## Chlorocebus sabaeus Receptor protein serine/threonine kinase (BMPR2) [A0A0D9RDM2]

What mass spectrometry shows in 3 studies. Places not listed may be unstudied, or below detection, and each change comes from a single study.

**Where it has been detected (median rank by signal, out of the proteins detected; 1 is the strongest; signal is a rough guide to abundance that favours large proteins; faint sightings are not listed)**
COS-7 cells	no. 3700 of 7900 (1 study)
Vero E6 cells	no. 3000 of 5100 (2 studies, 1800 to 4100)
Vero E6 cells (Chlorocebus sabaeus with Severe acute respiratory syndrome coronavirus 2)	no. 3400 of 5200 (2 studies, 2600 to 4100)